Title: titin (XP_020931560.1) in Sus scrofa

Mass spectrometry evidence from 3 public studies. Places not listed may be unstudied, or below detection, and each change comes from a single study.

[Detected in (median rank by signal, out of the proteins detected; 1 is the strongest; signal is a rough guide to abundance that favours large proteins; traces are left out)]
skeletal muscle; rank 2 of 1800 (2 studies, 2 to 3)
skeletal muscle (thigh); rank 3 of 1700 (1 study)
skeletal muscle (upper arm); rank 3 of 1600 (1 study)
heart; rank 3 of 1300 (2 studies)
triceps brachii muscle; rank 3 of 950 (1 study)
biceps femoris muscle; rank 3 of 910 (1 study)
muscle satellite cells; rank 980 of 2700 (1 study)

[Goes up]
differentiated vs proliferating, DMD, in satellite cells isolated from skeletal muscle of 3-day-old pigs and expanded in culture: 2.3-fold (n=4)

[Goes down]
DMD exon 52 deletion vs wild type, younger than 1 week, in skeletal muscle of domestic pigs: 1.6-fold (n=4)